== Zea mays A0A804QJX5 3-hydroxyacyl-CoA dehydrogenase ==

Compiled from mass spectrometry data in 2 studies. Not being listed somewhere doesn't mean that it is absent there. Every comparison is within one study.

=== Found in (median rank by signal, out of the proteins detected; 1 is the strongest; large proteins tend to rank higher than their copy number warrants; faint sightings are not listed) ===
- root: no. 270 of 1000 (2 studies, 190 to 360)
- leaf: no. 590 of 1400 (2 studies, 520 to 670)

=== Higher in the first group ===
- leaves of popcorn maize seedlings of the osmotic-sensitive inbred line 1877-3; PEG osmotic stress vs control in sensitive line: 2.3-fold (n=3)